# Mms22l (Protein MMS22-like), Mus musculus [B1AUR6]

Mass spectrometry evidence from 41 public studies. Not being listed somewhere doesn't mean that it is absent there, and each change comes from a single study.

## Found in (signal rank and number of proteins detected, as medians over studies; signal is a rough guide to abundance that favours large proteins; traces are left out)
cortical GFP-negative cells [no. 970 of 3200 (1 study)]
B cells [no. 2100 of 7500 (1 study)]
activated splenocytes [no. 1700 of 5000 (1 study)]
Th2 cells [no. 3100 of 7200 (1 study)]
embryonic stem cells [no. 3000 of 6400 (7 studies, 1900 to 4000)]
IMG microglial cells [no. 3500 of 8300 (1 study)]
B16-F10 cells [no. 3500 of 7400 (1 study)]
T cells [no. 3500 of 7400 (1 study)]
iKras PDAC cells [no. 3100 of 5100 (1 study)]
embryonic fibroblasts [no. 4100 of 8400 (2 studies, 3200 to 5000)]
round spermatids [no. 4000 of 7000 (1 study)]
spermatocytes [no. 4000 of 7000 (1 study)]
bone marrow [no. 4200 of 7600 (2 studies, 3700 to 4800)]
testis [no. 4500 of 8600 (1 study)]
ML-1 cells [no. 4100 of 7000 (1 study)]
gastruloids [no. 3800 of 5500 (1 study)]
Th17 cells [no. 4000 of 6000 (1 study)]
pluripotent stem cells [no. 4400 of 7000 (1 study)]
CD8+ T cells [no. 4600 of 7700 (3 studies, 4300 to 5200)]
NIH-3T3 cells [no. 4500 of 6800 (1 study)]
spleen [no. 4800 of 7800 (2 studies, 4000 to 5700)]
blood progenitor cells [no. 5600 of 8300 (1 study)]
hepatoma cells [no. 5800 of 8600 (1 study)]
colon [no. 6000 of 8800 (1 study)]

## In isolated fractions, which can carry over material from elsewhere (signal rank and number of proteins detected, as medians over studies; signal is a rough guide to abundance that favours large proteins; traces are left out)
embryonic stem cells, chromatin [no. 890 of 7900 (1 study)]

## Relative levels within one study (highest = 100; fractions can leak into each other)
fractions of neural stem cells: nucleus 100, whole 46, cytosol 42

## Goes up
B cells purified from lymph nodes of adult C57BL/6 mice; anti-CD40 (40 h) vs naive: quantified only in CD40 (n=3)
B cells purified from lymph nodes of adult C57BL/6 mice; anti-CD40 + IL-4 (40 h) vs naive: quantified only in CD40 + IL-4 (n=3)
B cells purified from lymph nodes of adult C57BL/6 mice; anti-IgM (40 h) vs naive: quantified only in IgM (n=3)
B cells purified from lymph nodes of adult C57BL/6 mice; anti-IgM + anti-CD40 (40 h) vs naive: quantified only in IgM + CD40 (n=3); this study has 2 more such comparisons
CD8+ T cells from wild-type mice; CD3/CD28 stimulation for 48 h vs not stimulated, Foxk1 knockout: quantified only in KO 48 h (n=4)

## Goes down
splenic B cells from Cd23-cre mice activated for 24 h on CD40L-expressing feeder cells with IL-4; Eif4a1 knockout vs wild type: 3.1-fold (n=3)
splenic follicular B cells from mice, sorted and activated in culture with anti-IgM and IL-4 for 24 h; Myc knockout vs control: 1.5-fold (n=3)
splenic CD23+ B cells from mice, purified and stimulated in vitro; TLR9 ligand added vs none, in wild-type B cells stimulated with anti-IgM and anti-CD40: 1.5-fold (n=4)
splenic CD23+ B cells from mice, purified and stimulated in vitro; TLR9 ligand added vs none, in Rock1 knockout B cells stimulated with anti-IgM and anti-CD40: 1.6-fold (n=4)
mouse E14Tg2a embryonic stem cells; 2iL to serum/LIF for 7 days vs 2iL: 1.9-fold (n=3)
mouse embryonic stem cell-derived gastruloids; 48 h vs 0 h: 1.9-fold (n=3)
mouse embryonic stem cell-derived gastruloids; 96 h vs 0 h: 2.3-fold (n=3)
mouse embryonic stem cell-derived gastruloids; 120 h vs 0 h: 1.9-fold (n=3)
mouse Hepa1-6 hepatoma cells; 6-AN/Cys@ZIF-8 (24 h) vs untreated: 2.2-fold (n=4)
cultured primary mouse mast cells; IgE and IL-4 vs untreated: 2-fold (n=4)
oocyte-like cells (mini-oocytes) induced in culture from mouse embryonic stem cells vs fully grown oocytes collected from ovaries of mice; 4F mini-oocytes (day 21) vs in vivo fully grown oocytes: 1.8-fold (n=3)
sorted male germ cells from mouse testis; round spermatids vs late diplotene spermatocytes: 2.1-fold (n=3)
spleen of C57BL/6J mice; 4 weeks vs 1 week of age: 2.1-fold (n=10)
splenic B cells from adult C57BL/6J mice; fluvastatin pre-treatment vs none, both LPS + IL-4 in normal medium: 1.9-fold (n=4)

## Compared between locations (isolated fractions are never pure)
mouse neural stem cells; nucleus vs whole cell input: 2.2-fold higher (n=4)
mouse neural stem cells; nucleus vs cytosol: 2.3-fold higher (n=4)